# Proteus mirabilis ppc (Phosphoenolpyruvate carboxylase) [B4F183]

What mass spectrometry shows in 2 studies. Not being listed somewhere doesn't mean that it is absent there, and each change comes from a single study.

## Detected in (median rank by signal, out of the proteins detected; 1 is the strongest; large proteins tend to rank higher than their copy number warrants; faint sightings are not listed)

cultured cells; #67 of 1700 (1 study)
biofilm (Proteus mirabilis with Escherichia coli); #350 of 5300 (1 study)
biofilm (Proteus mirabilis with Escherichia coli with Enterococcus faecalis); #430 of 5700 (1 study)
biofilm (Proteus mirabilis with Enterococcus faecalis); #460 of 5000 (1 study)